Proteins co-purifying with tagged ribosomal protein RPL18 from Arabidopsis thaliana seedling total extracts

Seedlings expressing an epitope-tagged version of RPL18, a protein of the large subunit of the cytosolic ribosome, were used to immunoprecipitate ribosomes from total extracts. Untagged wild-type Col-0 seedlings processed the same way served as the background control.

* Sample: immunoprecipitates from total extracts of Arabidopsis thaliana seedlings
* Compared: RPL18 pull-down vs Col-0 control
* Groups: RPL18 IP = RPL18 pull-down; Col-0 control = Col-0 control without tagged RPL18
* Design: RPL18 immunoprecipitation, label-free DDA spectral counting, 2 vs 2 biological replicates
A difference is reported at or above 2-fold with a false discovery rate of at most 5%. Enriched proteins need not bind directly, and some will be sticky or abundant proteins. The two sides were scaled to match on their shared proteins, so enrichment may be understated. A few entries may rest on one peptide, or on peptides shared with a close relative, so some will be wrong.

Of 750 proteins tested, 67 were enriched.

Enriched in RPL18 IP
* Small ribosomal subunit protein eS19z (RPS19A/RPS19B/RPS19C); 23×, 2/2 agree, q=0.04
* Small ribosomal subunit protein uS17z (RPS11A); 21×, 2/2 agree, q=0.03
* Large ribosomal subunit protein uL16z (RPL10A); 19×, 2/2 agree, q=0.03
* Large ribosomal subunit protein uL10y (RPP0B/RPP0C); 13×, 2/2 agree, q=0.04
* Phragmoplastin DRP1C (DRP1C/DRP1B); 10×, 2/2 agree, q=0.04
* Small ribosomal subunit protein eS4z (RPS4A/RPS4B/RPS4D); 10×, 2/2 agree, q=0.05

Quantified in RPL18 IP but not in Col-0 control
* Small ribosomal subunit protein uS11z (RPS14A); 2/2 replicates
* Small ribosomal subunit protein uS4z (RPS9B); 2/2 replicates
* Large ribosomal subunit protein eL6y (RPL6B); 2/2 replicates
* ribosomal protein S15A... (AT1G07770.1-AT5G59850.1); 2/2 replicates
* Translation protein SH... (AT1G57660.1-AT1G57860.1); 2/2 replicates
* Large ribosomal subunit protein eL33z (RPL35AB/RPL35AD); 2/2 replicates
* Large ribosomal subunit protein eL8y (RPL7AB); 2/2 replicates
* Small ribosomal subunit protein eS25w (RPS25E); 2/2 replicates
* Ubiquitin-ribosomal protein eS31y fusion protein (RPS27AB/RPS27AC); 2/2 replicates
* Small ribosomal subunit protein eS7x (RPS7C); 2/2 replicates
* Small ribosomal subunit protein eS19x (RPS19C); 2/2 replicates
* Small ribosomal subunit protein uS15z (RPS13A); 2/2 replicates
* Small ribosomal subunit protein eS10x (RPS10C); 2/2 replicates
* Small ribosomal subunit protein eS10y (RPS10B); 2/2 replicates
* Large ribosomal subunit protein eL24y (RPL24B); 2/2 replicates
* Large ribosomal subunit protein eL15y (RPL15B); 2/2 replicates
* Large ribosomal subunit protein eL32z (RPL32A); 2/2 replicates
* Small ribosomal subunit protein eS7y (RPS7B); 2/2 replicates
* Ribosomal L38e protein... (AT2G43460.1-AT3G59540.1); 2/2 replicates
* Small ribosomal subunit protein eS7z (RPS7A); 2/2 replicates
* Large ribosomal subunit protein eL30x (RPL30C); 2/2 replicates
* Large ribosomal subunit protein uL29z (RPL35A); 2/2 replicates
* Large ribosomal subunit protein eL36y (RPL36B); 2/2 replicates
* Large ribosomal subunit protein uL13z (RPL13AA); 2/2 replicates
* Large ribosomal subunit protein eL43y (RPL37AC); 2/2 replicates
* Small ribosomal subunit protein uS3x (RPS3C); 2/2 replicates
* Large ribosomal subunit protein eL28y (RPL28C); 2/2 replicates
* Small ribosomal subunit protein uS12y (RPS23B); 2/2 replicates
* Small ribosomal subunit protein eS25y (RPS25B); 2/2 replicates
* Probable acyl-CoA dehydrogenase IBR3 (IBR3); 2/2 replicates
* Large ribosomal subunit protein eL31x (RPL31C); 2/2 replicates
* Large ribosomal subunit protein uL2x (RPL8C); 2/2 replicates
* Heat shock 70 kDa protein BIP1 (BIP1); 2/2 replicates
* Small ribosomal subunit protein uS3y (RPS3B); 2/2 replicates
* Small ribosomal subunit protein uS17x (RPS11C); 2/2 replicates
* Large ribosomal subunit protein eL27y (RPL27B); 2/2 replicates
* Large ribosomal subunit protein uL22y (RPL17B); 2/2 replicates
* Large ribosomal subunit protein P2z (RPP2A); 2/2 replicates
* Ribosomal ... (AT3G43980.1-AT3G44010.1-AT4G33865.1); 2/2 replicates
* Small ribosomal subunit protein eS28x (RPS28C); 2/2 replicates
* Large ribosomal subunit protein uL13w (RPL13AD); 2/2 replicates
* Protein EXORDIUM-like 3 (EXL3); 2/2 replicates
* AT3G13594.1; 2/2 replicates
* Probable pectate lyase 18 (At4g24780); 2/2 replicates
* Small ribosomal subunit protein eS26x (RPS26C); 2/2 replicates
* Large ribosomal subunit protein eL13x (RPL13D); 2/2 replicates
* Large ribosomal subunit protein uL24c (RPL24); 2/2 replicates
* Large ribosomal subunit protein eL32y (RPL32B); 2/2 replicates
* Myrosinase 1 (TGG1); 2/2 replicates
* Large ribosomal subunit protein eL37y (RPL37B/RPL37C); 2/2 replicates
* Large ribosomal subunit protein uL6x (RPL9D); 2/2 replicates
* Endoglucanase 17 (At4g02290); 2/2 replicates
* Small ribosomal subunit protein uS9y (RPS16B); 2/2 replicates
* BAG family molecular chaperone regulator 8, chloroplastic (BAG1); 2/2 replicates
* Large ribosomal subunit protein eL34y (RPL34B); 2/2 replicates
* Subtilisin-like protease SBT1.6 (SBT1.6); 2/2 replicates
* Small ribosomal subunit protein uS8c (rps8); 2/2 replicates
* Large ribosomal subunit protein uL29y (RPL35B/RPL35D); 2/2 replicates
* Large ribosomal subunit protein uL6c (RPL6); 2/2 replicates
* Large ribosomal subunit protein uL11c (RPL11); 2/2 replicates
* Large ribosomal subunit protein uL18c (RPL18); 2/2 replicates

Nearly all enriched proteins are cytosolic ribosomal proteins of both the small and large subunits, as expected when whole ribosomes are pulled down through one of their components. A dynamin-related protein, DRP1C, is also enriched.